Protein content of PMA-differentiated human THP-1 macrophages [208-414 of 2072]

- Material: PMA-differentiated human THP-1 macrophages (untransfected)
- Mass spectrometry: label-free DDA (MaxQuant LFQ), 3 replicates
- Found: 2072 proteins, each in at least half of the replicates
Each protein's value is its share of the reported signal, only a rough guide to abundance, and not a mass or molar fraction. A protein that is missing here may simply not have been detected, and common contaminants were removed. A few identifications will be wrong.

- HLA class I histocompatibility antigen, C alpha chain (HLA-C) [P10321]	0.073%
- Ubiquitin-like protein ISG15 (ISG15) [P05161]	0.073%
- ATP-dependent RNA helicase DHX15 (DHX15) [O43143]	0.073%
- Small ribosomal subunit protein eS21 (RPS21) [P63220]	0.073%
- Adenine phosphoribosyltransferase (APRT) [P07741]	0.073%
- ATP-dependent 6-phosphofructokinase, liver type (PFKL) [P17858]	0.072%
- Nicotinate phosphoribosyltransferase (NAPRT) [Q6XQN6]	0.072%
- Clathrin light chain A (CLTA) [P09496]	0.072%
- Annexin A1 (ANXA1) [P04083]	0.072%
- Proteasome subunit beta type-1 (PSMB1) [P20618]	0.072%
- Endoplasmic reticulum resident protein 44 (ERP44) [Q9BS26]	0.071%
- Prohibitin 1 (PHB1) [P35232]	0.071%
- Coatomer subunit beta' (COPB2) [P35606]	0.071%
- Ras-related protein Rab-5C (RAB5C) [P51148]	0.071%
- C-terminal-binding protein 1 (CTBP1) [Q13363]	0.071%
- 14-3-3 protein beta/alpha (YWHAB) [P31946]	0.071%
- SUN domain-containing protein 2 (SUN2) [Q9UH99]	0.07%
- Serine/arginine-rich splicing factor 3 (SRSF3) [P84103]	0.07%
- Matrin-3 (MATR3) [P43243]	0.07%
- DNA replication licensing factor MCM3 (MCM3) [P25205]	0.07%
- Protein S100-A11 (S100A11) [P31949]	0.069%
- Y-box-binding protein 1 (YBX1) [P67809]	0.069%
- Glutamine--tRNA ligase (QARS1) [P47897]	0.069%
- Proteasome activator complex subunit 2 (PSME2) [Q9UL46]	0.069%
- 2'-5'-oligoadenylate synthase 3 (OAS3) [Q9Y6K5]	0.068%
- Coatomer subunit gamma-1 (COPG1) [Q9Y678]	0.068%
- Polyadenylate-binding protein 1 (PABPC1) [P11940]	0.068%
- Myosin light polypeptide 6 (MYL6) [P60660]	0.068%
- Large ribosomal subunit protein eL8 (RPL7A) [P62424]	0.068%
- Rho-related GTP-binding protein RhoC (RHOC) [P08134]	0.067%
- Heat shock protein 105 kDa (HSPH1) [Q92598]	0.067%
- Dihydrolipoyl dehydrogenase, mitochondrial (DLD) [P09622]	0.066%
- LIM and SH3 domain protein 1 (LASP1) [Q14847]	0.066%
- Tripeptidyl-peptidase 1 (TPP1) [O14773]	0.066%
- Reticulon-4 (RTN4) [Q9NQC3]	0.066%
- Stromal membrane-associated protein 2 (SMAP2) [Q8WU79]	0.066%
- Dolichyl-diphosphooligosaccharide--protein glycosyltransferase subunit 2 (RPN2) [P04844]	0.065%
- Serine/arginine-rich splicing factor 2 (SRSF2/SRSF8) [Q01130]	0.065%
- Succinate dehydrogenase [ubiquinone] flavoprotein subunit, mitochondrial (SDHA) [P31040]	0.065%
- Large ribosomal subunit protein eL6 (RPL6) [Q02878]	0.064%
- Nucleosome assembly protein 1-like 1 (NAP1L1) [P55209]	0.064%
- Probable ATP-dependent RNA helicase DDX17 (DDX17) [Q92841]	0.064%
- Calmodulin-3 (CALM3/CALM2/CALM1) [P0DP25]	0.064%
- Prohibitin-2 (PHB2) [Q99623]	0.064%
- 26S proteasome regulatory subunit 7 (PSMC2) [P35998]	0.063%
- Eukaryotic translation initiation factor 4H (EIF4H) [Q15056]	0.063%
- E3 ubiquitin-protein ligase HUWE1 (HUWE1) [Q7Z6Z7]	0.062%
- V-type proton ATPase catalytic subunit A (ATP6V1A) [P38606]	0.062%
- Palmitoyl-protein thioesterase 1 (PPT1) [P50897]	0.062%
- RuvB-like 2 (RUVBL2) [Q9Y230]	0.062%
- Sodium/potassium-transporting ATPase subunit alpha-1 (ATP1A1) [P05023]	0.062%
- RNA cytosine C(5)-methyltransferase NSUN2 (NSUN2) [Q08J23]	0.061%
- KH domain-containing, RNA-binding, signal transduction-associated protein 1 (KHDRBS1) [Q07666]	0.061%
- Large ribosomal subunit protein eL33 (RPL35A) [P18077]	0.061%
- Peroxisomal multifunctional enzyme type 2 (HSD17B4) [P51659]	0.061%
- Nestin (NES) [P48681]	0.061%
- Large ribosomal subunit protein uL11 (RPL12) [P30050]	0.061%
- Cytochrome c1, heme protein, mitochondrial (CYC1) [P08574]	0.061%
- Large ribosomal subunit protein eL19 (RPL19) [P84098]	0.06%
- Proliferation-associated protein 2G4 (PA2G4) [Q9UQ80]	0.06%
- Twinfilin-2 (TWF2) [Q6IBS0]	0.06%
- Heat shock 70 kDa protein 1B (HSPA1B/HSPA1A) [P0DMV9]	0.06%
- Sideroflexin-3 (SFXN3) [Q9BWM7]	0.059%
- Leucine-rich PPR motif-containing protein, mitochondrial (LRPPRC) [P42704]	0.059%
- ATP-dependent 6-phosphofructokinase, platelet type (PFKP) [Q01813]	0.059%
- Large ribosomal subunit protein eL20 (RPL18A) [Q02543]	0.059%
- Perilipin-3 (PLIN3) [O60664]	0.059%
- Cell cycle and apoptosis regulator protein 2 (CCAR2) [Q8N163]	0.059%
- Coatomer subunit beta (COPB1) [P53618]	0.059%
- Tubulin-specific chaperone A (TBCA) [O75347]	0.059%
- Serine/threonine-protein phosphatase 2A catalytic subunit alpha isoform (PPP2CA/PPP2CB) [P67775]	0.059%
- Interferon-induced GTP-binding protein Mx1 (MX1) [P20591]	0.059%
- Small nuclear ribonucleoprotein Sm D3 (SNRPD3) [P62318]	0.059%
- Eukaryotic translation initiation factor 2 subunit 1 (EIF2S1) [P05198]	0.058%
- Proteasome subunit alpha type-5 (PSMA5) [P28066]	0.058%
- Alpha-actinin-4 (ACTN4) [O43707]	0.057%
- Basigin (BSG) [P35613]	0.057%
- Dual specificity protein phosphatase 23 (DUSP23) [Q9BVJ7]	0.057%
- Rho guanine nucleotide exchange factor 1 (ARHGEF1) [Q92888]	0.056%
- Argininosuccinate synthase (ASS1) [P00966]	0.056%
- Zyxin (ZYX) [Q15942]	0.056%
- V-type proton ATPase subunit B, brain isoform (ATP6V1B2) [P21281]	0.056%
- Ras-related protein Rab-7a (RAB7A) [P51149]	0.056%
- Cytochrome b-c1 complex subunit 6, mitochondrial (UQCRH) [P07919]	0.056%
- AP-2 complex subunit alpha-1 (AP2A1) [O95782]	0.055%
- Pyruvate dehydrogenase E1 component subunit alpha, somatic form, mitochondrial (PDHA1) [P08559]	0.055%
- Eukaryotic translation initiation factor 6 (EIF6) [P56537]	0.055%
- Leucine--tRNA ligase, cytoplasmic (LARS1) [Q9P2J5]	0.055%
- Eukaryotic translation initiation factor 2 subunit 3 (EIF2S3/EIF2S3B) [P41091]	0.055%
- Persulfide dioxygenase ETHE1, mitochondrial (ETHE1) [O95571]	0.055%
- U1 small nuclear ribonucleoprotein 70 kDa (SNRNP70) [P08621]	0.055%
- Puromycin-sensitive aminopeptidase (NPEPPS) [P55786]	0.055%
- Phosphoglycerate kinase 1 (PGK1) [P00558]	0.054%
- L-lactate dehydrogenase B chain (LDHB) [P07195]	0.054%
- Protein S100-A4 (S100A4) [P26447]	0.054%
- Pre-mRNA-processing factor 39 (PRPF39) [Q86UA1]	0.054%
- Serine/arginine-rich splicing factor 7 (SRSF7) [Q16629]	0.054%
- Proteasome subunit beta type-9 (PSMB9) [P28065]	0.054%
- Proteasome subunit beta type-6 (PSMB6) [P28072]	0.054%
- Integrin alpha-5 (ITGA5) [P08648]	0.054%
- CYFIP-related Rac1 interactor B (CYRIB) [Q9NUQ9]	0.054%
- BH3-interacting domain death agonist (BID) [P55957]	0.053%
- Asparagine--tRNA ligase, cytoplasmic (NARS1) [O43776]	0.053%
- Glycine--tRNA ligase (GARS1) [P41250]	0.053%
- Vinculin (VCL) [P18206]	0.053%
- Alanine--tRNA ligase, cytoplasmic (AARS1) [P49588]	0.053%
- 6-phosphogluconolactonase (PGLS) [O95336]	0.053%
- Multifunctional protein CAD (CAD) [P27708]	0.053%
- Cyclin-dependent kinase 6 (CDK6) [Q00534]	0.052%
- Polypyrimidine tract-binding protein 1 (PTBP1) [P26599]	0.052%
- Dolichyl-diphosphooligosaccharide--protein glycosyltransferase subunit DAD1 (DAD1) [P61803]	0.052%
- Antigen peptide transporter 2 (TAP2) [Q03519]	0.051%
- Guanine nucleotide-binding protein G(I)/G(S)/G(T) subunit beta-1 (GNB1) [P62873]	0.051%
- Proteasome subunit alpha type-3 (PSMA3) [P25788]	0.051%
- Nucleobindin-1 (NUCB1) [Q02818]	0.051%
- Ras-related protein Rab-10 (RAB10) [P61026]	0.051%
- Protein MTSS 1 (MTSS1) [O43312]	0.051%
- Microtubule-associated protein 1S (MAP1S) [Q66K74]	0.051%
- Catechol O-methyltransferase (COMT) [P21964]	0.051%
- Large proline-rich protein BAG6 (BAG6) [P46379]	0.05%
- Aminopeptidase B (RNPEP) [Q9H4A4]	0.05%
- Methionine--tRNA ligase, cytoplasmic (MARS1) [P56192]	0.05%
- THO complex subunit 4 (ALYREF) [Q86V81]	0.05%
- Glycogen phosphorylase, brain form (PYGB) [P11216]	0.05%
- Septin-2 (SEPTIN2) [Q15019]	0.05%
- RNA-binding motif protein, X chromosome (RBMX/RBMXL1) [P38159]	0.05%
- Galectin-3 (LGALS3) [P17931]	0.05%
- S-adenosylmethionine synthase isoform type-2 (MAT2A) [P31153]	0.05%
- Procollagen galactosyltransferase 1 (COLGALT1) [Q8NBJ5]	0.049%
- 2',3'-cyclic-nucleotide 3'-phosphodiesterase (CNP) [P09543]	0.049%
- Coronin-7 (CORO7) [P57737]	0.049%
- Guanine nucleotide-binding protein G(i) subunit alpha-2 (GNAI2) [P04899]	0.049%
- DNA replication licensing factor MCM7 (MCM7) [P33993]	0.049%
- Dipeptidyl peptidase 3 (DPP3) [Q9NY33]	0.049%
- Aspartate aminotransferase, mitochondrial (GOT2) [P00505]	0.049%
- Heterogeneous nuclear ribonucleoproteins C1/C2 (HNRNPC) [P07910]	0.048%
- Annexin A11 (ANXA11) [P50995]	0.048%
- Signal transducer and activator of transcription 1-alpha/beta (STAT1) [P42224]	0.048%
- Phosphoribosylformylglycinamidine synthase (PFAS) [O15067]	0.048%
- Eukaryotic translation initiation factor 3 subunit C (EIF3C/EIF3CL) [Q99613]	0.048%
- Proteasome activator complex subunit 1 (PSME1) [Q06323]	0.048%
- Sorting nexin-3 (SNX3) [O60493]	0.048%
- Protein RCC2 (RCC2) [Q9P258]	0.048%
- Heat shock protein 75 kDa, mitochondrial (TRAP1) [Q12931]	0.048%
- Coronin-1C (CORO1C) [Q9ULV4]	0.048%
- Cytoplasmic FMR1-interacting protein 1 (CYFIP1) [Q7L576]	0.048%
- Leucine-rich repeat-containing protein 47 (LRRC47) [Q8N1G4]	0.048%
- Proteasome subunit beta type-2 (PSMB2) [P49721]	0.047%
- Cytosol aminopeptidase (LAP3) [P28838]	0.047%
- Poly [ADP-ribose] polymerase 1 (PARP1) [P09874]	0.047%
- Tubulin beta-6 chain (TUBB6) [Q9BUF5]	0.046%
- Arginine--tRNA ligase, cytoplasmic (RARS1) [P54136]	0.046%
- Dolichyl-diphosphooligosaccharide--protein glycosyltransferase 48 kDa subunit (DDOST) [P39656]	0.046%
- Eukaryotic translation initiation factor 3 subunit E (EIF3E) [P60228]	0.046%
- Paraspeckle component 1 (PSPC1) [Q8WXF1]	0.046%
- Cathepsin D (CTSD) [P07339]	0.046%
- E3 ubiquitin-protein ligase RNF213 (RNF213) [Q63HN8]	0.046%
- MICOS complex subunit MIC60 (IMMT) [Q16891]	0.046%
- Protein transport protein Sec23B (SEC23B) [Q15437]	0.046%
- 26S proteasome non-ATPase regulatory subunit 6 (PSMD6) [Q15008]	0.046%
- Bifunctional glutamate/proline--tRNA ligase (EPRS1) [P07814]	0.045%
- Stomatin-like protein 2, mitochondrial (STOML2) [Q9UJZ1]	0.045%
- Glutamine--fructose-6-phosphate aminotransferase [isomerizing] 1 (GFPT1) [Q06210]	0.045%
- 26S proteasome regulatory subunit 4 (PSMC1) [P62191]	0.045%
- 26S proteasome regulatory subunit 10B (PSMC6) [P62333]	0.045%
- Large ribosomal subunit protein uL18 (RPL5) [P46777]	0.045%
- Activator of 90 kDa heat shock protein ATPase homolog 1 (AHSA1) [O95433]	0.045%
- Heterogeneous nuclear ribonucleoprotein A3 (HNRNPA3) [P51991]	0.045%
- Inosine-5'-monophosphate dehydrogenase 2 (IMPDH2) [P12268]	0.044%
- Small nuclear ribonucleoprotein-associated proteins B and B' (SNRPB/SNRPN) [P14678]	0.044%
- Double-stranded RNA-specific adenosine deaminase (ADAR) [P55265]	0.044%
- Synaptic vesicle membrane protein VAT-1 homolog (VAT1) [Q99536]	0.044%
- Drebrin-like protein (DBNL) [Q9UJU6]	0.044%
- Endophilin-B1 (SH3GLB1) [Q9Y371]	0.044%
- 14-3-3 protein eta (YWHAH) [Q04917]	0.044%
- Programmed cell death protein 6 (PDCD6) [O75340]	0.044%
- C-1-tetrahydrofolate synthase, cytoplasmic (MTHFD1) [P11586]	0.044%
- Vesicular integral-membrane protein VIP36 (LMAN2) [Q12907]	0.044%
- Small ribosomal subunit protein uS15 (RPS13) [P62277]	0.044%
- 26S proteasome non-ATPase regulatory subunit 11 (PSMD11) [O00231]	0.044%
- Growth factor receptor-bound protein 2 (GRB2) [P62993]	0.044%
- Ras GTPase-activating protein-binding protein 1 (G3BP1) [Q13283]	0.044%
- Pre-mRNA-processing factor 19 (PRPF19) [Q9UMS4]	0.044%
- Cytochrome c oxidase subunit 5A, mitochondrial (COX5A) [P20674]	0.043%
- EH domain-containing protein 1 (EHD1) [Q9H4M9]	0.043%
- F-actin-capping protein subunit beta (CAPZB) [P47756]	0.043%
- Vesicle-trafficking protein SEC22b (SEC22B) [O75396]	0.043%
- Large ribosomal subunit protein uL13 (RPL13A) [P40429]	0.043%
- NAD(P) transhydrogenase, mitochondrial (NNT) [Q13423]	0.043%
- Secretory carrier-associated membrane protein 3 (SCAMP3) [O14828]	0.043%
- 5-hydroxymethyl-dUMP N-hydrolase (DNPH1) [O43598]	0.043%
- Protein transport protein Sec31A (SEC31A) [O94979]	0.043%
- Very long-chain specific acyl-CoA dehydrogenase, mitochondrial (ACADVL) [P49748]	0.042%
- Phosphatidylinositol 3,4,5-trisphosphate 5-phosphatase 1 (INPP5D) [Q92835]	0.042%
- Interferon-induced 35 kDa protein (IFI35) [P80217]	0.042%
- DNA repair nuclease/redox regulator APEX1 (APEX1) [P27695]	0.042%
- Protein Niban 2 (NIBAN2) [Q96TA1]	0.041%
- Annexin A7 (ANXA7) [P20073]	0.041%
- Asparagine synthetase [glutamine-hydrolyzing] (ASNS) [P08243]	0.041%
- Proteolipid protein 2 (PLP2) [Q04941]	0.041%
- CD44 antigen (CD44) [P16070]	0.041%
- Uridine phosphorylase 1 (UPP1) [Q16831]	0.041%
- Translocon-associated protein subunit delta (SSR4) [P51571]	0.04%
- Dolichyl-diphosphooligosaccharide--protein glycosyltransferase subunit STT3A (STT3A) [P46977]	0.04%
- Splicing factor U2AF 35 kDa subunit (U2AF1) [Q01081]	0.04%
- Zinc finger CCCH-type antiviral protein 1 (ZC3HAV1) [Q7Z2W4]	0.04%
- Serine/threonine-protein phosphatase PGAM5, mitochondrial (PGAM5) [Q96HS1]	0.04%